## GSTa, Glutathione S-transferase, Glycine max

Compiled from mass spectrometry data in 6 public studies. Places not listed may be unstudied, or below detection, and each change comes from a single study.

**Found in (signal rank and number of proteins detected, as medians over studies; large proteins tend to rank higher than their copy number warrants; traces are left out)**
alternative protein food: #350 of 4300 (1 study)
radicle: #430 of 3100 (1 study)
tofu: #380 of 1300 (1 study)
leaf: #740 of 4500 (2 studies, 440 to 1000)
miso (microbial community with Glycine max): #510 of 1200 (1 study)
root: #1400 of 5500 (1 study)